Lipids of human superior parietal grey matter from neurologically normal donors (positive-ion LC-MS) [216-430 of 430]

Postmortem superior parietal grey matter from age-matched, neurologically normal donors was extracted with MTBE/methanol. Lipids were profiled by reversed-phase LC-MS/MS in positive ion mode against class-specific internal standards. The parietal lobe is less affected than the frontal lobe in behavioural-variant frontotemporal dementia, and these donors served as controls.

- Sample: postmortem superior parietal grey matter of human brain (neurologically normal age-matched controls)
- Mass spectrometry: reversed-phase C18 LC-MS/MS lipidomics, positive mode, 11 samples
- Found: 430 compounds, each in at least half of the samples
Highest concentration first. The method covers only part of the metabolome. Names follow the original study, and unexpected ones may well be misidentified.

216. PC O-36:5
217. HexCer 16:1;O2/23:1
218. SHexCer 18:1;O2/26:2
219. TG 18:0_17:1_18:0
220. Hex2Cer 18:1;O2/23:0  detected in 9 of 11
221. SHexCer 18:1;O2/23:0
222. SHexCer 18:1;O2/25:2
223. SHexCer 18:0;O2/25:1
224. TG 18:0_18:1_18:1
225. LPC 22:6
226. TG 16:0_18:0_18:1
227. PC 44:2
228. TG 16:0_16:0_23:1
229. SHexCer 18:1;O2/20:0
230. PC O-16:1_20:3
231. TG 16:0_16:1_18:2
232. TG 16:0_17:1_18:1
233. HexCer 18:1;O2/26:0
234. HexCer 16:1;O2/23:0;O
235. DG 18:0_20:3
236. HexCer 18:0;O2/25:0;O
237. TG 18:1_18:3_18:3
238. PC O-33:1
239. PC 42:10
240. PC O-14:1_22:4
241. DG 16:0_22:6
242. SHexCer 42:3;O3
243. PC 16:1_13:0
244. PC 20:3_20:3
245. TG 16:0_18:1_22:6
246. LPC 20:4
247. SM 18:2;O2/20:1
248. PC O-16:1_22:5
249. TG 26:1_16:0_16:0
250. SHexCer 18:0;O2/24:1
251. PC O-14:1_20:4
252. TG 18:3_18:2_18:3
253. TG 18:1_18:1_20:4
254. PC 37:1
255. PE P-16:0_20:3
256. TG 16:0_18:1_23:0
257. SHexCer 18:2;O2/26:1
258. TG 44:1
259. TG 14:0_15:0_16:1
260. TG 14:0_16:1_16:1
261. PE P-18:0_22:1
262. PC O-16:0_22:5
263. PE P-18:1_15:0
264. CE 30:5  detected in 9 of 11
265. DG 18:0_22:4
266. Sphingosine
267. PC 17:1_20:1
268. SM 44:3;O2
269. SHexCer 18:1;O2/26:0;O
270. PC O-40:4
271. PC O-38:5
272. TG 18:0_18:1_20:1
273. HexCer 18:1;O2/16:0  detected in 10 of 11
274. PC 42:7
275. TG 25:0_16:0_18:1
276. SHexCer 18:1;O2/22:1
277. PC 30:1
278. PC O-38:4
279. TG 17:1_18:1_18:1
280. PC O-16:1_20:4
281. TG 20:1_18:1_18:1
282. TG 18:3_18:3_18:3
283. SHexCer 18:1;O2/22:0
284. PC O-39:1
285. PC O-40:6
286. TG 17:0_18:1_18:1
287. SM 42:1;O3
288. TG 19:1_18:1_18:1
289. SM 43:3;O2
290. PC 18:4_17:0
291. TG 16:0_18:1_23:1
292. TG 16:0_18:1_22:4
293. TG 18:1_18:1_22:1
294. TG 12:0_12:0_18:1
295. Hex2Cer 18:1;O2/23:1  detected in 10 of 11
296. CE 26:5
297. PC 22:0_13:0
298. SM 40:0;O3
299. SM 18:1;O2/14:0
300. Hex2Cer 18:1;O2/16:0  detected in 7 of 11
301. PE P-18:0_24:2
302. PC O-42:2
303. PC 28:0
304. TG 16:0_18:1_24:1
305. SM 43:1;O2
306. SHexCer 18:0;O2/24:0;O
307. PC O-42:5
308. SHexCer 18:1;O2/23:1  detected in 10 of 11
309. TG 18:0_18:0_18:0
310. DG 16:0_22:4
311. SHexCer 18:1;O2/26:0
312. PC 20:1_20:1
313. SHexCer 18:0;O2/24:0
314. SM 39:1;O2
315. TG 8:0_10:0_10:0
316. DG 16:0_20:3
317. DG 18:0_20:1
318. SM 17:0;O2/20:4
319. PE P-18:1_23:1  detected in 10 of 11
320. SM 37:2;O3
321. TG 26:0_16:0_16:0
322. LPC 18:2
323. DG 20:1_18:1
324. PC O-40:1
325. SM 34:2;O2
326. LPC 18:3
327. SHexCer 18:2;O2/23:0;O  detected in 10 of 11
328. TG 18:1_18:1_24:1
329. SHexCer 42:1;O3  detected in 10 of 11
330. TG 25:1_16:0_18:1
331. PC O-35:1
332. SM 42:0;O3
333. PC 40:1
334. TG 15:0_16:0_24:0
335. HexCer 18:1;O2/21:0
336. PC 40:0
337. SHexCer 18:2;O2/25:1  detected in 9 of 11
338. PC O-20:4_18:1
339. TG 26:0_16:0_18:1
340. PC 42:4
341. PC O-42:4
342. PC 46:5
343. CE 16:1  detected in 9 of 11
344. PC O-35:2
345. PC 39:4
346. PC 27:1_16:1
347. PC 17:1_22:4
348. SHexCer 18:1;O2/18:0;O
349. PC O-18:2_18:1
350. SM 18:2;O2/22:1
351. LPC 28:1
352. PC O-14:1_16:0
353. CE 18:0
354. TG 18:1_18:1_22:4
355. TG 26:1_16:0_18:1
356. LPC 20:3
357. LPC 14:0
358. SM 37:2;O2
359. TG 25:1_18:1_18:1
360. SM 17:0;O2/16:1
361. TG 8:0_8:0_10:0
362. LPC 20:1
363. LPC 22:4
364. TG 18:0_20:4_20:4
365. TG 16:0_16:0_24:0
366. SHexCer 19:2;O2/26:0
367. PC O-40:8
368. PC O-34:6
369. PC 27:1_16:0
370. DG 17:0_20:4
371. PC O-37:2
372. SHexCer 18:0;O2/23:0;O  detected in 7 of 11
373. PC O-33:0
374. DG 18:1_20:3  detected in 10 of 11
375. SM 41:0;O3
376. Sphingosine 18:2
377. SM 18:2;O2/18:1
378. PC O-31:0
379. PC 39:1
380. TG 26:1_18:1_18:1
381. PC O-36:0
382. PC 25:1_16:0
383. PC O-38:2
384. DG 19:1_16:0  detected in 10 of 11
385. SM 34:4;O2
386. TG 27:1_18:1_18:1  detected in 10 of 11
387. PC 20:1_21:1
388. TG 26:1_16:0_20:4
389. PC 44:5
390. CAR 16:0
391. DG 18:0_22:1  detected in 10 of 11
392. LPC O-18:1
393. SM 18:1;O2/21:1
394. CAR 18:1
395. LPC 17:1
396. CAR 18:0
397. LPC O-16:2
398. LPC 22:5
399. LPC 15:0
400. TG 8:0_8:0_8:0
401. LPC O-16:0
402. LPC 19:0
403. DG 18:1_22:1  detected in 7 of 11
404. DG 17:1_16:0  detected in 8 of 11
405. PC 25:0_17:0
406. TG 26:1_18:0_18:1
407. CAR 22:0
408. CAR 22:1
409. LPC O-16:1
410. CAR 20:0
411. LPC O-18:0
412. TG O-42:4  detected in 8 of 11
413. SM 36:1;O3
414. SM 35:4;O2
415. LPC O-18:2
416. CAR 14:0
417. CAR 24:1
418. LPC 28:0
419. TG 28:1_18:1_18:1
420. SM 41:4;O2  detected in 8 of 11
421. SM 32:2;O2  detected in 10 of 11
422. SM 32:0;O2  detected in 10 of 11
423. SM 37:3;O2  detected in 9 of 11
424. LPC 20:0
425. SM 31:1;O2  detected in 10 of 11
426. CAR 18:2
427. CAR 14:1
428. CAR 12:0
429. CAR 15:0
430. CAR 13:0  detected in 9 of 11